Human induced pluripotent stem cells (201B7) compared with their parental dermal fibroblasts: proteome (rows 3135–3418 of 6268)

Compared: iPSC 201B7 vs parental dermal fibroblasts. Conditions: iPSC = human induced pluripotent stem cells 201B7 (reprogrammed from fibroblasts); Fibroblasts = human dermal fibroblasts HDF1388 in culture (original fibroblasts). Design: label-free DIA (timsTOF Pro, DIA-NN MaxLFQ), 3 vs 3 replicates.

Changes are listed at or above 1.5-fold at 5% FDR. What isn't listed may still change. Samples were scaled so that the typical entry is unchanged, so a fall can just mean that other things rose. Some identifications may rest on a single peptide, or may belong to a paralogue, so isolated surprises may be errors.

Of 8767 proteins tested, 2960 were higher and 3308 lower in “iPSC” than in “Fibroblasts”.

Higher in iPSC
Gene name	Factor	q
CD74	3-fold	8e-06
SLC25A13	3-fold	4e-07
H1-3	3-fold	4e-05
IMP4	3-fold	6e-06
SARS2	3-fold	7e-07
RPP30	3-fold	9e-06
GDAP1	3-fold	0.001
TRMT10C	3-fold	7e-06
STAG1	3-fold	7e-06
PRR14L	3-fold	0.002
RBM22	3-fold	3e-06
C1orf122	3-fold	6e-06
RRP15	3-fold	2e-06
POLD2	3-fold	3e-06
FOXRED1	3-fold	3e-05
LSM3	3-fold	0.0009
NEPRO	3-fold	8e-06
PARP16	3-fold	0.0008
GTPBP8	3-fold	4e-05
TAF12	3-fold	3e-05
GRK6	3-fold	0.0007
SAP30BP	3-fold	4e-05
LIMK2	3-fold	0.0005
CHAMP1	3-fold	5e-05
PSPC1	3-fold	4e-06
FLAD1	3-fold	1e-05
SKP1	2.9-fold	8e-06
MUL1	2.9-fold	6e-06
FRG1	2.9-fold	0.001
PBRM1	2.9-fold	1e-05
MTO1	2.9-fold	0.0007
EXOSC2	2.9-fold	2e-06
NOL10	2.9-fold	3e-06
HNRNPM	2.9-fold	0.0005
TFDP2	2.9-fold	0.004
NVL	2.9-fold	1e-05
MRPS34	2.9-fold	2e-06
TRNAU1AP	2.9-fold	0.003
PIAS1	2.9-fold	4e-05
SEC11C	2.9-fold	0.002
BOP1	2.9-fold	7e-06
PPM1G	2.9-fold	1e-06
COA4	2.9-fold	3e-06
POLG2	2.9-fold	0.0001
METTL3	2.9-fold	2e-06
NOL9	2.9-fold	2e-06
DDX50	2.9-fold	3e-06
AP4B1	2.9-fold	2e-05
ETV6	2.9-fold	5e-05
PNN	2.9-fold	3e-06
THOC3	2.9-fold	2e-06
TYMS	2.9-fold	0.004
EXOSC8	2.9-fold	2e-05
BCAS2	2.9-fold	3e-05
PDE5A	2.9-fold	3e-05
DMAC2	2.9-fold	5e-06
SHMT2	2.9-fold	1e-05
ENTPD6	2.9-fold	0.001
PARN	2.9-fold	6e-06
ATR	2.9-fold	0.0002
FRMD4A	2.9-fold	0.002
ANP32A	2.9-fold	4e-06
PTPN2	2.9-fold	4e-05
INTS9	2.9-fold	0.0001
ESF1	2.9-fold	3e-05
DRAP1	2.9-fold	8e-07
TCERG1	2.9-fold	2e-06
TCF20	2.9-fold	6e-05
MAGED1	2.9-fold	0.0001
PHKA2	2.9-fold	2e-05
GPATCH1	2.9-fold	0.0005
PDS5B	2.9-fold	8e-07
RPRD2	2.9-fold	6e-06
SMU1	2.9-fold	5e-06
TPR	2.9-fold	9e-07
CACUL1	2.9-fold	3e-05
USP7	2.9-fold	1e-06
NOA1	2.9-fold	2e-05
TRAPPC6A	2.9-fold	0.005
SAFB2	2.9-fold	2e-06
SMC1A	2.9-fold	1e-06
HMGXB4	2.9-fold	0.0007
RCL1	2.9-fold	8e-06
DCAF13	2.8-fold	2e-05
TSEN2	2.8-fold	0.0003
CTPS1	2.8-fold	2e-05
SCAF8	2.8-fold	4e-06
HNRNPA1L2	2.8-fold	0.0005
DICER1	2.8-fold	3e-05
PRC1	2.8-fold	0.003
MGME1	2.8-fold	1e-05
ARL6IP1	2.8-fold	2e-05
MAIP1	2.8-fold	6e-06
DAXX	2.8-fold	0.0003
CREBBP	2.8-fold	2e-05
POLR2G	2.8-fold	9e-06
GTF2A1	2.8-fold	7e-06
RPUSD4	2.8-fold	0.0001
THAP12	2.8-fold	0.0006
RFXANK	2.8-fold	0.0007
RAD17	2.8-fold	0.004
NCBP1	2.8-fold	6e-05
DDX56	2.8-fold	4e-05
DNAJB6	2.8-fold	7e-05
PDGFD	2.8-fold	0.0002
BUD31	2.8-fold	2e-06
CIP2A	2.8-fold	9e-05
KSR1	2.8-fold	0.02
SFSWAP	2.8-fold	1e-05
MSI2	2.8-fold	2e-05
GSTZ1	2.8-fold	1e-05
RIC8B	2.8-fold	0.0002
HNRNPDL	2.8-fold	9e-05
SAMD1	2.8-fold	0.0006
YARS2	2.8-fold	2e-06
CDK2	2.8-fold	0.0002
CLASRP	2.8-fold	0.0006
CDC123	2.8-fold	3e-05
MTHFD2	2.8-fold	3e-05
NUDT12	2.8-fold	3e-05
METTL14	2.8-fold	2e-05
EDF1	2.8-fold	3e-06
PWP2	2.8-fold	3e-06
FEN1	2.8-fold	0.0002
TRMT6	2.8-fold	2e-06
TBRG4	2.8-fold	6e-06

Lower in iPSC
Gene	Factor	q
APOBEC3C	3.8-fold	2e-05
APH1B	3.8-fold	0.02
SLC66A3	3.8-fold	7e-05
SGPP1	3.8-fold	0.0001
MYADM	3.8-fold	3e-06
MAP1B	3.8-fold	3e-07
ACOX3	3.8-fold	2e-06
ARPC3	3.8-fold	2e-05
ARPC1B	3.8-fold	6e-07
PSME1	3.8-fold	7e-07
ERLIN1	3.8-fold	1e-06
C11orf68	3.8-fold	2e-07
MPZL1	3.8-fold	2e-06
TMEM63A	3.8-fold	2e-05
HMGCL	3.8-fold	5e-06
B3GLCT	3.8-fold	1e-05
NMT2	3.8-fold	2e-06
RBCK1	3.8-fold	9e-06
SSH3	3.8-fold	4e-06
PTEN	3.8-fold	2e-05
RABEP2	3.8-fold	2e-06
DTWD1	3.8-fold	3e-05
GPAM	3.8-fold	7e-05
STK16	3.8-fold	2e-05
SLC66A1	3.8-fold	0.001
LACTB	3.7-fold	1e-06
GLS2	3.7-fold	0.001
SPR	3.7-fold	5e-06
ZFP90	3.7-fold	0.0004
LRRFIP2	3.7-fold	5e-07
KIRREL1	3.7-fold	1e-06
MGAT1	3.7-fold	3e-06
PLOD3	3.7-fold	4e-07
TBCEL	3.7-fold	2e-06
CHMP3	3.7-fold	1e-06
MYO9B	3.7-fold	4e-07
PRKAR2A	3.7-fold	2e-07
PI4KA	3.7-fold	1e-06
PMM1	3.7-fold	2e-06
VPS39	3.7-fold	2e-06
PI4K2A	3.7-fold	2e-06
SEMA5A	3.7-fold	0.0004
NPC1	3.7-fold	3e-06
TEX2	3.7-fold	0.0002
AEBP1	3.7-fold	0.0001
CYP2U1	3.7-fold	4e-05
ACTR1B	3.7-fold	1e-05
ACADVL	3.7-fold	5e-05
PGPEP1	3.7-fold	2e-05
PCDH18	3.7-fold	3e-06
BOLA3	3.7-fold	0.002
CD151	3.7-fold	6e-06
FOXK1	3.7-fold	1e-05
CCDC93	3.7-fold	1e-06
SH3BGRL	3.7-fold	2e-06
THTPA	3.7-fold	2e-06
SEPTIN11	3.7-fold	1e-06
MPRIP	3.7-fold	6e-07
CC2D1B	3.6-fold	2e-06
KCTD12	3.6-fold	1e-05
FRMD8	3.6-fold	3e-06
COMMD8	3.6-fold	2e-05
MGAT4B	3.6-fold	3e-05
LOXL3	3.6-fold	0.0002
CALCOCO2	3.6-fold	6e-06
PGM1	3.6-fold	3e-06
AMPH	3.6-fold	2e-06
TUSC1	3.6-fold	0.0005
MINDY3	3.6-fold	0.0003
DYNLRB1	3.6-fold	2e-05
CLCC1	3.6-fold	1e-06
ADPGK	3.6-fold	7e-07
ME1	3.6-fold	2e-06
FTL	3.6-fold	0.0002
TNIP2	3.6-fold	0.0002
CRYBG1	3.6-fold	1e-05
MPC1	3.6-fold	0.0003
GLUD1	3.6-fold	3e-06
AKT3	3.6-fold	2e-05
DCTN1	3.6-fold	2e-07
AP1B1	3.6-fold	6e-07
LMAN1	3.6-fold	3e-07
UACA	3.5-fold	9e-07
ESCO1	3.5-fold	2e-05
PCLO	3.5-fold	0.0001
FKBP1A	3.5-fold	0.0007
VAT1	3.5-fold	1e-05
SERINC1	3.5-fold	3e-06
VPS13C	3.5-fold	3e-06
TXNDC5	3.5-fold	2e-07
NAGPA	3.5-fold	2e-05
HACD1	3.5-fold	0.0003
GLT8D1	3.5-fold	2e-06
RDH10	3.5-fold	0.003
MAN1C1	3.5-fold	0.006
STK17B	3.5-fold	5e-05
LRCH1	3.5-fold	1e-05
SPAG9	3.5-fold	1e-05
MPV17	3.5-fold	0.0001
PIGM	3.5-fold	0.0008
TRIM4	3.5-fold	2e-06
CAMK2G	3.5-fold	8e-07
CLGN	3.5-fold	6e-06
OSTM1	3.5-fold	8e-05
EIF2B2	3.5-fold	6e-07
COMMD5	3.5-fold	7e-06
ZBTB12	3.5-fold	0.0002
OSTF1	3.5-fold	7e-07
LRCH3	3.5-fold	5e-06
TMEM268	3.5-fold	0.03
HLA-C	3.5-fold	2e-06
CRTAP	3.5-fold	9e-07
ARFGAP3	3.5-fold	6e-07
TPRG1L	3.5-fold	4e-06
NPHP3	3.5-fold	2e-05
PIGB	3.5-fold	8e-05
GAA	3.5-fold	0.0002
SEC24D	3.5-fold	6e-07
ELMO2	3.4-fold	4e-07
ARL15	3.4-fold	3e-06
PICALM	3.4-fold	4e-07
EXOG	3.4-fold	3e-06
LAMB2	3.4-fold	1e-06
GPX8	3.4-fold	3e-07
MICAL3	3.4-fold	1e-06
ITFG1	3.4-fold	5e-06

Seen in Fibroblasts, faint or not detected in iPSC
Gene	Replicates detected
CCDC149	3/3
SMYD2	3/3
TRIB2	3/3
ZC3H11B	3/3
MIGA1	3/3
EHF	3/3
TRAF1	3/3
KMT5A	3/3
EBF3	3/3
VEPH1	3/3
NR2E3	3/3
SLC39A9	3/3
CP	3/3
MBLAC1	3/3
ARHGDIG	3/3
MR1	3/3
PPFIA2	3/3
NBL1	3/3
TFPI	3/3
VOPP1	3/3
GABBR2	3/3
PPM1M	3/3
TMEM98	3/3
C15orf61	3/3
PI16	3/3
OGFRL1	3/3
C2CD2L	3/3
CA13	3/3
TRPV4	3/3
ABCB4	3/3
OLFML2B	3/3
TLCD2	3/3